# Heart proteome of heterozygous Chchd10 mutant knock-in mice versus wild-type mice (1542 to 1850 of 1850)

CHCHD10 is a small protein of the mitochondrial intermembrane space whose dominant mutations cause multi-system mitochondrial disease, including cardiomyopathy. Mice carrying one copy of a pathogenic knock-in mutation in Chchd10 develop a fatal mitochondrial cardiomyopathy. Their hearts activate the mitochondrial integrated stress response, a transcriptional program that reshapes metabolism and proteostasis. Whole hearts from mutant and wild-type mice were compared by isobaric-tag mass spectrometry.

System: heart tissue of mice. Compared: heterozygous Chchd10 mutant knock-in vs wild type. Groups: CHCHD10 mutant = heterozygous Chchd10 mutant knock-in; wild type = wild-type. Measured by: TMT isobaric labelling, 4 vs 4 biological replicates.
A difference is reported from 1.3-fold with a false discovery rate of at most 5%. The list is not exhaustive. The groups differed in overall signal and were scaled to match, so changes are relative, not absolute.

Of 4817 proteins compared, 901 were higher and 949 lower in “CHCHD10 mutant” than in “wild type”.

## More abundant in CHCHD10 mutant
- Eef2k, Eukaryotic elongation factor 2 kinase | 1.3-fold, 4/4 agree, q=0.0007
- Rpl21, Large ribosomal subunit protein eL21 | 1.3-fold, 4/4 agree, q=0.01
- Acot9/Acot10, Acyl-coenzyme A thioesterase 9, mitochondrial | 1.3-fold, 4/4 agree, q=0.001
- Eef1g, Elongation factor 1-gamma | 1.3-fold, 4/4 agree, q=0.002
- Chchd2, Coiled-coil-helix-coiled-coil-helix domain-containing protein 2 | 1.3-fold, 4/4 agree, q=0.0007
- Gfus, GDP-L-fucose synthase | 1.3-fold, 4/4 agree, q=0.01
- Metap1, Methionine aminopeptidase 1 | 1.3-fold, 4/4 agree, q=0.004
- Lamtor3, Ragulator complex protein LAMTOR3 | 1.3-fold, 4/4 agree, q=0.003
- U2af2, Splicing factor U2AF 65 kDa subunit | 1.3-fold, 4/4 agree, q=0.001
- Ptprc, Receptor-type tyrosine-protein phosphatase C | 1.3-fold, 4/4 agree, q=0.002
- Septin8, Septin-8 | 1.3-fold, 4/4 agree, q=0.001
- Gnpda2, Glucosamine-6-phosphate deaminase 2 | 1.3-fold, 4/4 agree, q=0.003
- Psmd2, 26S proteasome non-ATPase regulatory subunit 2 | 1.3-fold, 4/4 agree, q=0.003
- Apip, Methylthioribulose-1-phosphate dehydratase | 1.3-fold, 4/4 agree, q=0.005
- Eif3d, Eukaryotic translation initiation factor 3 subunit D | 1.3-fold, 4/4 agree, q=0.004
- Emilin1, EMILIN-1 | 1.3-fold, 4/4 agree, q=0.003
- Eif3c, Eukaryotic translation initiation factor 3 subunit C | 1.3-fold, 4/4 agree, q=0.004
- Lamtor5, Ragulator complex protein LAMTOR5 | 1.3-fold, 4/4 agree, q=0.004
- Ipo9, Importin-9 | 1.3-fold, 4/4 agree, q=0.001
- Kif3a, Kinesin-like protein KIF3A | 1.3-fold, 4/4 agree, q=0.001
- Nutf2, Nuclear transport factor 2 | 1.3-fold, 4/4 agree, q=0.02
- Ada, Adenosine deaminase | 1.3-fold, 4/4 agree, q=0.001
- Snx4, Sorting nexin-4 | 1.3-fold, 4/4 agree, q=0.002
- Serbp1, SERPINE1 mRNA-binding protein 1 | 1.3-fold, 4/4 agree, q=0.007
- Psme4, Proteasome activator complex subunit 4 | 1.3-fold, 4/4 agree, q=0.0006
- Pafah1b1, Platelet-activating factor acetylhydrolase IB subunit beta | 1.3-fold, 4/4 agree, q=0.006
- Ugdh, UDP-glucose 6-dehydrogenase | 1.3-fold, 4/4 agree, q=0.0005
- Ate1, Arginyl-tRNA--protein transferase 1 | 1.3-fold, 4/4 agree, q=0.002
- Psma3, Proteasome subunit alpha type-3 | 1.3-fold, 4/4 agree, q=0.002
- Psmb8, Proteasome subunit beta type-8 | 1.3-fold, 4/4 agree, q=0.006
- Rps28, Small ribosomal subunit protein eS28 | 1.3-fold, 4/4 agree, q=0.02
- Mtmr9, Myotubularin-related protein 9 | 1.3-fold, 4/4 agree, q=0.007
- Wdr20, WD repeat-containing protein 20 | 1.3-fold, 4/4 agree, q=0.002
- Pam, Peptidyl-glycine alpha-amidating monooxygenase | 1.3-fold, 4/4 agree, q=0.009
- Ddb1, DNA damage-binding protein 1 | 1.3-fold, 4/4 agree, q=0.01
- Cand1, Cullin-associated NEDD8-dissociated protein 1 | 1.3-fold, 4/4 agree, q=0.001
- Rwdd4, RWD domain-containing protein 4 | 1.3-fold, 4/4 agree, q=0.001
- Ufc1, Ubiquitin-fold modifier-conjugating enzyme 1 | 1.3-fold, 4/4 agree, q=0.0008
- Mak16, Protein MAK16 homolog | 1.3-fold, 4/4 agree, q=0.009
- Hars1, Histidine--tRNA ligase, cytoplasmic | 1.3-fold, 4/4 agree, q=0.0005
- Ube2a, Ubiquitin-conjugating enzyme E2 A | 1.3-fold, 4/4 agree, q=0.001
- Rras, Ras-related protein R-Ras | 1.3-fold, 4/4 agree, q=0.002
- Sra1, Steroid receptor RNA activator 1 | 1.3-fold, 4/4 agree, q=0.009
- Nudt12, NAD-capped RNA hydrolase NUDT12 | 1.3-fold, 4/4 agree, q=0.001
- Prorsd1, Prolyl-tRNA synthetase associated domain-containing protein 1 | 1.3-fold, 4/4 agree, q=0.001
- Atox1, Copper transport protein ATOX1 | 1.3-fold, 4/4 agree, q=0.02
- Edf1, Endothelial differentiation-related factor 1 | 1.3-fold, 4/4 agree, q=0.01
- P2rx4, P2X purinoceptor 4 | 1.3-fold, 4/4 agree, q=0.02
- Mxra7, Matrix-remodeling-associated protein 7 | 1.3-fold, 4/4 agree, q=0.007
- Cdc37, Hsp90 co-chaperone Cdc37 | 1.3-fold, 4/4 agree, q=0.003
- Ece1, Endothelin-converting enzyme 1 | 1.3-fold, 4/4 agree, q=0.003
- Loxl2, Lysyl oxidase homolog 2 | 1.3-fold, 4/4 agree, q=0.02
- Eps15, Epidermal growth factor receptor substrate 15 | 1.3-fold, 4/4 agree, q=0.0008
- Hsd17b4, Peroxisomal multifunctional enzyme type 2 | 1.3-fold, 4/4 agree, q=0.0009
- Bak1, Bcl-2 homologous antagonist/killer | 1.3-fold, 4/4 agree, q=0.01
- Arhgdia, Rho GDP-dissociation inhibitor 1 | 1.3-fold, 4/4 agree, q=0.006
- Rab23, Ras-related protein Rab-23 | 1.3-fold, 4/4 agree, q=0.02
- Pls3, Plastin-3 | 1.3-fold, 4/4 agree, q=0.003
- Bud31, Protein BUD31 homolog | 1.3-fold, 4/4 agree, q=0.01
- Lyz2, Lysozyme C-2 | 1.3-fold, 4/4 agree, q=0.03
- Ewsr1, RNA-binding protein EWS | 1.3-fold, 4/4 agree, q=0.01
- Sort1, Sortilin | 1.3-fold, 4/4 agree, q=0.001
- Nop58, Nucleolar protein 58 | 1.3-fold, 4/4 agree, q=0.004
- Zdhhc5, Palmitoyltransferase ZDHHC5 | 1.3-fold, 4/4 agree, q=0.03
- Cops5, COP9 signalosome complex subunit 5 | 1.3-fold, 4/4 agree, q=0.004
- Gapdh, Glyceraldehyde-3-phosphate dehydrogenase | 1.3-fold, 4/4 agree, q=0.03
- Pgrmc2, Membrane-associated progesterone receptor component 2 | 1.3-fold, 4/4 agree, q=0.04
- Gar1, H/ACA ribonucleoprotein complex subunit 1 | 1.3-fold, 4/4 agree, q=0.01
- Rab4b, Ras-related protein Rab-4B | 1.3-fold, 4/4 agree, q=0.001
- Atp6v1c1, V-type proton ATPase subunit C 1 | 1.3-fold, 4/4 agree, q=0.0004
- Rcn2, Reticulocalbin-2 | 1.3-fold, 4/4 agree, q=0.001
- Map4, Microtubule-associated protein 4 | 1.3-fold, 4/4 agree, q=0.03
- Rsl1d1, Ribosomal L1 domain-containing protein 1 | 1.3-fold, 4/4 agree, q=0.04
- Dnajc3, DnaJ homolog subfamily C member 3 | 1.3-fold, 4/4 agree, q=0.003
- Tmod3, Tropomodulin-3 | 1.3-fold, 4/4 agree, q=0.003
- Ldha, L-lactate dehydrogenase A chain | 1.3-fold, 4/4 agree, q=0.02
- S100a6, Protein S100-A6 | 1.3-fold, 4/4 agree, q=0.01
- Ctsb, Cathepsin B | 1.3-fold, 4/4 agree, q=0.004
- Tango2, Transport and Golgi organization 2 homolog | 1.3-fold, 4/4 agree, q=0.0009
- Polr2h, DNA-directed RNA polymerases I, II, and III subunit RPABC3 | 1.3-fold, 4/4 agree, q=0.006
- Gns, N-acetylglucosamine-6-sulfatase | 1.3-fold, 4/4 agree, q=0.005
- Irf2bpl, Probable E3 ubiquitin-protein ligase IRF2BPL | 1.3-fold, 4/4 agree, q=0.002
- Hdgfl3, Hepatoma-derived growth factor-related protein 3 | 1.3-fold, 4/4 agree, q=0.0007
- Fam98a, Protein FAM98A | 1.3-fold, 4/4 agree, q=0.001
- Acaa1a/Acaa1b, 3-ketoacyl-CoA thiolase A, peroxisomal | 1.3-fold, 4/4 agree, q=0.0009
- Mapk3, Mitogen-activated protein kinase 3 | 1.3-fold, 4/4 agree, q=0.0007
- Tex264, Testis-expressed protein 264 homolog | 1.3-fold, 4/4 agree, q=0.02
- Ywhah, 14-3-3 protein eta | 1.3-fold, 4/4 agree, q=0.004
- Cdk5rap3, CDK5 regulatory subunit-associated protein 3 | 1.3-fold, 4/4 agree, q=0.001
- Parva, Alpha-parvin | 1.3-fold, 4/4 agree, q=0.006
- Lgals1, Galectin-1 | 1.3-fold, 4/4 agree, q=0.003
- Hspe1, 10 kDa heat shock protein, mitochondrial | 1.3-fold, 4/4 agree, q=0.01
- Chmp5, Charged multivesicular body protein 5 | 1.3-fold, 4/4 agree, q=0.002
- Psap, Prosaposin | 1.3-fold, 4/4 agree, q=0.004
- Psme3ip1, PSME3-interacting protein | 1.3-fold, 4/4 agree, q=0.002
- Glod4, Glyoxalase domain-containing protein 4 | 1.3-fold, 4/4 agree, q=0.01
- Copz2, Coatomer subunit zeta-2 | 1.3-fold, 4/4 agree, q=0.003
- Lancl1, Glutathione S-transferase LANCL1 | 1.3-fold, 4/4 agree, q=0.002
- Sf3b6, Splicing factor 3B subunit 6 | 1.3-fold, 4/4 agree, q=0.001
- Galk1, Galactokinase | 1.3-fold, 4/4 agree, q=0.002
- Calcoco1, Calcium-binding and coiled-coil domain-containing protein 1 | 1.3-fold, 4/4 agree, q=0.002
- Mtap, S-methyl-5'-thioadenosine phosphorylase | 1.3-fold, 4/4 agree, q=0.01
- Ube4b, Ubiquitin conjugation factor E4 B | 1.3-fold, 4/4 agree, q=0.002
- Pygl, Glycogen phosphorylase, liver form | 1.3-fold, 4/4 agree, q=0.003
- Cspg4, Chondroitin sulfate proteoglycan 4 | 1.3-fold, 4/4 agree, q=0.002
- Tbcel, Tubulin-specific chaperone cofactor E-like protein | 1.3-fold, 4/4 agree, q=0.04
- Ctsc, Dipeptidyl peptidase 1 | 1.3-fold, 4/4 agree, q=0.008
- Arfip1, Arfaptin-1 | 1.3-fold, 4/4 agree, q=0.001
- Rps25, Small ribosomal subunit protein eS25 | 1.3-fold, 4/4 agree, q=0.009
- Rint1, RAD50-interacting protein 1 | 1.3-fold, 4/4 agree, q=0.004
- Anp32a, Acidic leucine-rich nuclear phosphoprotein 32 family member A | 1.3-fold, 4/4 agree, q=0.005
- Fdxr, NADPH:adrenodoxin oxidoreductase, mitochondrial | 1.3-fold, 4/4 agree, q=0.005
- Gpx1, Glutathione peroxidase 1 | 1.3-fold, 4/4 agree, q=0.006
- Hspa8, Heat shock cognate 71 kDa protein | 1.3-fold, 4/4 agree, q=0.005
- Cope, Coatomer subunit epsilon | 1.3-fold, 4/4 agree, q=0.02
- Hsph1, Heat shock protein 105 kDa | 1.3-fold, 4/4 agree, q=0.003
- Fkbp9, Peptidyl-prolyl cis-trans isomerase FKBP9 | 1.3-fold, 4/4 agree, q=0.006
- Slc25a24, Mitochondrial adenyl nucleotide antiporter SLC25A24 | 1.3-fold, 4/4 agree, q=0.001
- Tnpo2, Transportin-2 | 1.3-fold, 4/4 agree, q=0.003
- Nup98, Nuclear pore complex protein Nup98-Nup96 | 1.3-fold, 4/4 agree, q=0.001
- Eif1/Eif1b, Eukaryotic translation initiation factor 1 | 1.3-fold, 4/4 agree, q=0.004
- Cnn2, Calponin-2 | 1.3-fold, 4/4 agree, q=0.002
- Pgam5, Serine/threonine-protein phosphatase PGAM5, mitochondrial | 1.3-fold, 4/4 agree, q=0.002
- Rcan1, Calcipressin-1 | 1.3-fold, 4/4 agree, q=0.005
- Tmed10, Transmembrane emp24 domain-containing protein 10 | 1.3-fold, 4/4 agree, q=0.03
- Hnrnpk, Heterogeneous nuclear ribonucleoprotein K | 1.3-fold, 4/4 agree, q=0.006
- Selenop, Selenoprotein P | 1.3-fold, 4/4 agree, q=0.007
- Pkm, Pyruvate kinase PKM | 1.3-fold, 4/4 agree, q=0.01
- Nudt7, Peroxisomal coenzyme A diphosphatase NUDT7 | 1.3-fold, 4/4 agree, q=0.001
- Blvra, Biliverdin reductase A | 1.3-fold, 4/4 agree, q=0.002
- Cetn2, Centrin-2 | 1.3-fold, 4/4 agree, q=0.0009

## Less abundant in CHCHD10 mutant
- Syn1, Synapsin-1 | 1.4-fold, 4/4 agree, q=0.002
- Slc12a2, Solute carrier family 12 member 2 | 1.4-fold, 4/4 agree, q=0.0007
- Gna12, Guanine nucleotide-binding protein subunit alpha-12 | 1.4-fold, 4/4 agree, q=0.0009
- Wipi1, WD repeat domain phosphoinositide-interacting protein 1 | 1.4-fold, 4/4 agree, q=0.001
- Ube2l6/Uvrag, Ubiquitin/ISG15-conjugating enzyme E2 L6 | 1.4-fold, 4/4 agree, q=0.01
- Mtor, Serine/threonine-protein kinase mTOR | 1.4-fold, 4/4 agree, q=0.0007
- Gatd3, Glutamine amidotransferase-like class 1 domain-containing protein 3, mitochondrial | 1.4-fold, 4/4 agree, q=0.0005
- Syn2, Synapsin-2 | 1.4-fold, 4/4 agree, q=0.003
- Stx1a, Syntaxin-1A | 1.4-fold, 4/4 agree, q=0.005
- Gp1ba, Platelet glycoprotein Ib alpha chain | 1.4-fold, 4/4 agree, q=0.02
- Rpp30, Ribonuclease P protein subunit p30 | 1.4-fold, 4/4 agree, q=0.006
- Camk2b, Calcium/calmodulin-dependent protein kinase type II subunit beta | 1.4-fold, 4/4 agree, q=0.009
- Prob1, Proline rich basic protein 1 | 1.4-fold, 4/4 agree, q=0.01
- Lsamp, Limbic system-associated membrane protein | 1.4-fold, 4/4 agree, q=0.0009
- Sqor, Sulfide:quinone oxidoreductase, mitochondrial | 1.4-fold, 4/4 agree, q=0.001
- Isca1, Iron-sulfur cluster assembly 1 homolog, mitochondrial | 1.4-fold, 4/4 agree, q=0.0005
- Mrpl58, Large ribosomal subunit protein mL62 | 1.4-fold, 4/4 agree, q=0.008
- Mkrn2, E3 ubiquitin-protein ligase makorin-2 | 1.4-fold, 4/4 agree, q=0.0006
- Krr1, KRR1 small subunit processome component homolog | 1.4-fold, 4/4 agree, q=0.002
- Phyhip, Phytanoyl-CoA hydroxylase-interacting protein | 1.4-fold, 4/4 agree, q=0.0007
- Steap4, Metalloreductase STEAP4 | 1.4-fold, 4/4 agree, q=0.002
- Rabgef1, Rab5 GDP/GTP exchange factor | 1.4-fold, 4/4 agree, q=0.003
- Clasp2, CLIP-associating protein 2 | 1.4-fold, 4/4 agree, q=0.01
- Fga, Fibrinogen alpha chain | 1.4-fold, 4/4 agree, q=0.05
- Fastkd5, FAST kinase domain-containing protein 5, mitochondrial | 1.4-fold, 4/4 agree, q=0.02
- Ldhd, Probable D-lactate dehydrogenase, mitochondrial | 1.4-fold, 4/4 agree, q=0.002
- Tm9sf4, Transmembrane 9 superfamily member 4 | 1.4-fold, 4/4 agree, q=0.03
- Tfb1m, Dimethyladenosine transferase 1, mitochondrial | 1.4-fold, 4/4 agree, q=0.002
- F5, Coagulation factor V | 1.4-fold, 4/4 agree, q=0.006
- Insr, Insulin receptor | 1.4-fold, 4/4 agree, q=0.009
- Adipoq, Adiponectin | 1.4-fold, 4/4 agree, q=0.01
- Dst, Dystonin | 1.4-fold, 4/4 agree, q=0.009
- Wfs1, Wolframin | 1.4-fold, 4/4 agree, q=0.04
- Bcas1, Breast carcinoma-amplified sequence 1 homolog | 1.4-fold, 4/4 agree, q=0.002
- Znfx1, NFX1-type zinc finger-containing protein 1 | 1.4-fold, 4/4 agree, q=0.03
- Tbc1d4, TBC1 domain family member 4 | 1.4-fold, 4/4 agree, q=0.0003
- Ubp1, Upstream-binding protein 1 | 1.4-fold, 4/4 agree, q=0.003
- Fmnl1, Formin-like protein 1 | 1.4-fold, 4/4 agree, q=0.002
- Pdhx, Pyruvate dehydrogenase protein X component, mitochondrial | 1.4-fold, 4/4 agree, q=0.002
- Gypc, Glycophorin-C | 1.4-fold, 4/4 agree, q=0.05
- Eml1, Echinoderm microtubule-associated protein-like 1 | 1.4-fold, 4/4 agree, q=0.003
- Rufy1, RUN and FYVE domain-containing protein 1 | 1.4-fold, 4/4 agree, q=0.01
- Camk2g, Calcium/calmodulin-dependent protein kinase type II subunit gamma | 1.4-fold, 4/4 agree, q=0.006
- Abhd11, sn-1-specific diacylglycerol lipase ABHD11 | 1.4-fold, 4/4 agree, q=0.004
- Dbi, Acyl-CoA-binding protein | 1.4-fold, 4/4 agree, q=0.008
- Acadm, Medium-chain specific acyl-CoA dehydrogenase, mitochondrial | 1.4-fold, 4/4 agree, q=0.01
- Rnpep, Aminopeptidase B | 1.3-fold, 4/4 agree, q=0.01
- Bcan, Brevican core protein | 1.3-fold, 4/4 agree, q=0.0005
- Hspa12b, Heat shock 70 kDa protein 12B | 1.3-fold, 4/4 agree, q=0.0008
- Abr, Active breakpoint cluster region-related protein | 1.3-fold, 4/4 agree, q=0.002
- Lars2, Probable leucine--tRNA ligase, mitochondrial | 1.3-fold, 4/4 agree, q=0.001
- Abat, 4-aminobutyrate aminotransferase, mitochondrial | 1.3-fold, 4/4 agree, q=0.0006
- Nolc1, Nucleolar and coiled-body phosphoprotein 1 | 1.3-fold, 4/4 agree, q=0.002
- Plcxd3, PI-PLC X domain-containing protein 3 | 1.3-fold, 4/4 agree, q=0.003
- Mrpl55, Large ribosomal subunit protein mL55 | 1.3-fold, 4/4 agree, q=0.001
- Map3k7, Mitogen-activated protein kinase kinase kinase 7 | 1.3-fold, 4/4 agree, q=0.04
- Map2, Microtubule-associated protein 2 | 1.3-fold, 4/4 agree, q=0.009
- Anxa11, Annexin A11 | 1.3-fold, 4/4 agree, q=0.01
- Birc6, Dual E2 ubiquitin-conjugating enzyme/E3 ubiquitin-protein ligase BIRC6 | 1.3-fold, 4/4 agree, q=0.001
- Trim32, E3 ubiquitin-protein ligase TRIM32 | 1.3-fold, 4/4 agree, q=0.02
- Sacs, Sacsin | 1.3-fold, 4/4 agree, q=0.009
- Mrps6, Small ribosomal subunit protein bS6m | 1.3-fold, 4/4 agree, q=0.008
- Baiap2, BAR/IMD domain-containing adapter protein 2 | 1.3-fold, 4/4 agree, q=0.003
- Nova2/Nova1, RNA-binding protein Nova-2 | 1.3-fold, 4/4 agree, q=0.01
- Dpp6, A-type potassium channel modulatory protein DPP6 | 1.3-fold, 4/4 agree, q=0.002
- Vsnl1, Visinin-like protein 1 | 1.3-fold, 4/4 agree, q=0.006
- Sec24a, Protein transport protein Sec24A | 1.3-fold, 4/4 agree, q=0.001
- Fn3krp, Ketosamine-3-kinase | 1.3-fold, 4/4 agree, q=0.0009
- Pxdn, Peroxidasin homolog | 1.3-fold, 4/4 agree, q=0.002
- Golgb1, Golgin B1 | 1.3-fold, 4/4 agree, q=0.03
- Tomm22, Mitochondrial import receptor subunit TOM22 homolog | 1.3-fold, 4/4 agree, q=0.0007
- Homer1, Homer protein homolog 1 | 1.3-fold, 4/4 agree, q=0.0005
- Amph, Amphiphysin | 1.3-fold, 4/4 agree, q=0.0005
- Krt19, Keratin, type I cytoskeletal 19 | 1.3-fold, 4/4 agree, q=0.02
- Timm29, Mitochondrial import inner membrane translocase subunit Tim29 | 1.3-fold, 4/4 agree, q=0.003
- Gstm7, Glutathione S-transferase Mu 7 | 1.3-fold, 4/4 agree, q=0.004
- Cpne6, Copine-6 | 1.3-fold, 4/4 agree, q=0.008
- Cnot1, CCR4-NOT transcription complex subunit 1 | 1.3-fold, 4/4 agree, q=0.003
- Usp19, Ubiquitin carboxyl-terminal hydrolase 19 | 1.3-fold, 4/4 agree, q=0.01
- Cmc4, Cx9C motif-containing protein 4 | 1.3-fold, 4/4 agree, q=0.001
- Gpd2, Glycerol-3-phosphate dehydrogenase, mitochondrial | 1.3-fold, 4/4 agree, q=0.001
- Crmp1, Dihydropyrimidinase-related protein 1 | 1.3-fold, 4/4 agree, q=0.002
- Mars2, Methionine--tRNA ligase, mitochondrial | 1.3-fold, 4/4 agree, q=0.01
- Zwint, Outer kinetochore KNL1 complex subunit ZWINT | 1.3-fold, 4/4 agree, q=0.001
- Lama3, Laminin subunit alpha-3 | 1.3-fold, 4/4 agree, q=0.04
- Dync1h1, Cytoplasmic dynein 1 heavy chain 1 | 1.3-fold, 4/4 agree, q=0.04
- Gtpbp10, GTP-binding protein 10 | 1.3-fold, 4/4 agree, q=0.009
- Naprt, Nicotinate phosphoribosyltransferase | 1.3-fold, 4/4 agree, q=0.001
- Nfasc, Neurofascin | 1.3-fold, 4/4 agree, q=0.002
- Pcp4l1, Purkinje cell protein 4-like protein 1 | 1.3-fold, 4/4 agree, q=0.002
- Emc1, ER membrane protein complex subunit 1 | 1.3-fold, 4/4 agree, q=0.01
- Bphl, Serine hydrolase BPHL | 1.3-fold, 4/4 agree, q=0.002
- Atp9a, Probable phospholipid-transporting ATPase IIA | 1.3-fold, 4/4 agree, q=0.02
- Dglucy, D-glutamate cyclase, mitochondrial | 1.3-fold, 4/4 agree, q=0.001
- Ddt, D-dopachrome decarboxylase | 1.3-fold, 4/4 agree, q=0.01
- Mrps9, Small ribosomal subunit protein uS9m | 1.3-fold, 4/4 agree, q=0.0007
- Memo1, Protein MEMO1 | 1.3-fold, 4/4 agree, q=0.0006
- Phyh, Phytanoyl-CoA dioxygenase, peroxisomal | 1.3-fold, 4/4 agree, q=0.003
- Lims2, LIM and senescent cell antigen-like-containing domain protein 2 | 1.3-fold, 4/4 agree, q=0.02
- Mpst, 3-mercaptopyruvate sulfurtransferase | 1.3-fold, 4/4 agree, q=0.002
- Arl8b, ADP-ribosylation factor-like protein 8B | 1.3-fold, 4/4 agree, q=0.01
- Bola3, BolA-like protein 3 | 1.3-fold, 4/4 agree, q=0.0004
- Mrpl44, Large ribosomal subunit protein mL44 | 1.3-fold, 4/4 agree, q=0.0006
- Oxr1, Oxidation resistance protein 1 | 1.3-fold, 4/4 agree, q=0.0006
- Myl3, Myosin light chain 3 | 1.3-fold, 4/4 agree, q=0.01
- Hpca, Neuron-specific calcium-binding protein hippocalcin | 1.3-fold, 4/4 agree, q=0.02
- Isg15, Ubiquitin-like protein ISG15 | 1.3-fold, 4/4 agree, q=0.03
- Ube3b, Ubiquitin-protein ligase E3B | 1.3-fold, 4/4 agree, q=0.02
- Aldh1l1, Cytosolic 10-formyltetrahydrofolate dehydrogenase | 1.3-fold, 4/4 agree, q=0.0004
- Mypn, Myopalladin | 1.3-fold, 4/4 agree, q=0.01
- Cd5l, CD5 antigen-like | 1.3-fold, 4/4 agree, q=0.02
- Ptcd3, Small ribosomal subunit protein mS39 | 1.3-fold, 4/4 agree, q=0.005
- Mdh1, Malate dehydrogenase, cytoplasmic | 1.3-fold, 4/4 agree, q=0.01
- Lrsam1, E3 ubiquitin-protein ligase LRSAM1 | 1.3-fold, 4/4 agree, q=0.01
- Etfb, Electron transfer flavoprotein subunit beta | 1.3-fold, 4/4 agree, q=0.005
- Acad8, Isobutyryl-CoA dehydrogenase, mitochondrial | 1.3-fold, 4/4 agree, q=0.003
- Trappc9, Trafficking protein particle complex subunit 9 | 1.3-fold, 4/4 agree, q=0.01
- Hmgb3, High mobility group protein B3 | 1.3-fold, 4/4 agree, q=0.005
- Osbpl8, Oxysterol-binding protein-related protein 8 | 1.3-fold, 4/4 agree, q=0.01
- Syn3, Synapsin-3 | 1.3-fold, 4/4 agree, q=0.005
- Pitpnm1, Membrane-associated phosphatidylinositol transfer protein 1 | 1.3-fold, 4/4 agree, q=0.03
- Rac1/Rac2/Rac3, Ras-related C3 botulinum toxin substrate 1 | 1.3-fold, 4/4 agree, q=0.009
- Focad, Focadhesin | 1.3-fold, 4/4 agree, q=0.003
- Asb10, Ankyrin repeat and SOCS box protein 10 | 1.3-fold, 4/4 agree, q=0.01
- Lgi1, Leucine-rich glioma-inactivated protein 1 | 1.3-fold, 4/4 agree, q=0.004
- Mrpl53, Large ribosomal subunit protein mL53 | 1.3-fold, 4/4 agree, q=0.007
- Stn1, CST complex subunit STN1 | 1.3-fold, 4/4 agree, q=0.004
- Sbf1, Myotubularin-related protein 5 | 1.3-fold, 4/4 agree, q=0.003
- Klhl30, Kelch-like protein 30 | 1.3-fold, 4/4 agree, q=0.02
- Sun1, SUN domain-containing protein 1 | 1.3-fold, 4/4 agree, q=0.04
- Pacsin1, Protein kinase C and casein kinase substrate in neurons protein 1 | 1.3-fold, 4/4 agree, q=0.001
- Fbxo7, F-box only protein 7 | 1.3-fold, 4/4 agree, q=0.0007
- Synj2bp, Synaptojanin-2-binding protein | 1.3-fold, 4/4 agree, q=0.005
- Cluh, Clustered mitochondria protein homolog | 1.3-fold, 4/4 agree, q=0.0007
- Selenoo, Protein adenylyltransferase SelO, mitochondrial | 1.3-fold, 4/4 agree, q=0.04
- Apoc1, Apolipoprotein C-I | 1.3-fold, 4/4 agree, q=0.03
- Tnks1bp1, 182 kDa tankyrase-1-binding protein | 1.3-fold, 4/4 agree, q=0.009
- Fkbp4, Peptidyl-prolyl cis-trans isomerase FKBP4 | 1.3-fold, 4/4 agree, q=0.005
- Mapre2, Microtubule-associated protein RP/EB family member 2 | 1.3-fold, 4/4 agree, q=0.001
- Ppp3cb, Serine/threonine-protein phosphatase 2B catalytic subunit beta isoform | 1.3-fold, 4/4 agree, q=0.003
- Mrpl43, Large ribosomal subunit protein mL43 | 1.3-fold, 4/4 agree, q=0.02
- Pde1c, Dual specificity calcium/calmodulin-dependent 3',5'-cyclic nucleotide phosphodiesterase 1C | 1.3-fold, 4/4 agree, q=0.004
- Hycc1, Hyccin | 1.3-fold, 4/4 agree, q=0.002
- Bag3, BAG family molecular chaperone regulator 3 | 1.3-fold, 4/4 agree, q=0.02
- Scyl2, SCY1-like protein 2 | 1.3-fold, 4/4 agree, q=0.03
- Tom1l2, TOM1-like protein 2 | 1.3-fold, 4/4 agree, q=0.0003
- Snca, Alpha-synuclein | 1.3-fold, 4/4 agree, q=0.004
- Cux1, Homeobox protein cut-like 1 | 1.3-fold, 4/4 agree, q=0.002
- Mapt, Microtubule-associated protein tau | 1.3-fold, 4/4 agree, q=0.005
- Mrpl38, Large ribosomal subunit protein mL38 | 1.3-fold, 4/4 agree, q=0.0006
- Qdpr, Dihydropteridine reductase | 1.3-fold, 4/4 agree, q=0.001
- Mog, Myelin-oligodendrocyte glycoprotein | 1.3-fold, 4/4 agree, q=0.002
- Kif13a, Kinesin-like protein KIF13A | 1.3-fold, 4/4 agree, q=0.0007
- Eral1, GTPase Era, mitochondrial | 1.3-fold, 4/4 agree, q=0.01
- Smtn, Smoothelin | 1.3-fold, 4/4 agree, q=0.0004
- Septin3, Neuronal-specific septin-3 | 1.3-fold, 4/4 agree, q=0.004
- Jam2, Junctional adhesion molecule B | 1.3-fold, 4/4 agree, q=0.05
- Cul5, Cullin-5 | 1.3-fold, 4/4 agree, q=0.0005
- Safb, Scaffold attachment factor B1 | 1.3-fold, 4/4 agree, q=0.04
- Thnsl1, Threonine synthase-like 1 | 1.3-fold, 4/4 agree, q=0.0008
- Hmgcs1, Hydroxymethylglutaryl-CoA synthase, cytoplasmic | 1.3-fold, 4/4 agree, q=0.005
- Adgrl4, Adhesion G protein-coupled receptor L4 | 1.3-fold, 4/4 agree, q=0.01
- Lrba, Lipopolysaccharide-responsive and beige-like anchor protein | 1.3-fold, 4/4 agree, q=0.02
- Aar2, Protein AAR2 homolog | 1.3-fold, 4/4 agree, q=0.006
- Irgm1, Immunity-related GTPase family M protein 1 | 1.3-fold, 4/4 agree, q=0.01
- Necab2, N-terminal EF-hand calcium-binding protein 2 | 1.3-fold, 4/4 agree, q=0.01
- H2-Q10, H-2 class I histocompatibility antigen, Q10 alpha chain | 1.3-fold, 4/4 agree, q=0.0009
- Rabl6, Rab-like protein 6 | 1.3-fold, 4/4 agree, q=0.004
- Lipe, Hormone-sensitive lipase | 1.3-fold, 4/4 agree, q=0.002
- Ppp1r12b, Protein phosphatase 1 regulatory subunit 12B | 1.3-fold, 4/4 agree, q=0.003
- Rnf123, E3 ubiquitin-protein ligase RNF123 | 1.3-fold, 4/4 agree, q=0.003
- Hsd11b1, 11-beta-hydroxysteroid dehydrogenase 1 | 1.3-fold, 4/4 agree, q=0.002
- Cadm4, Cell adhesion molecule 4 | 1.3-fold, 4/4 agree, q=0.0006
- Hpcal4, Hippocalcin-like protein 4 | 1.3-fold, 4/4 agree, q=0.04
- Acy1, Aminoacylase-1 | 1.3-fold, 4/4 agree, q=0.001
- Rab9a, Ras-related protein Rab-9A | 1.3-fold, 4/4 agree, q=0.003
- Mto1, 5-taurinomethyluridine-[tRNA] synthase subunit MTO1, mitochondrial | 1.3-fold, 4/4 agree, q=0.009
- Syt1, Synaptotagmin-1 | 1.3-fold, 4/4 agree, q=0.008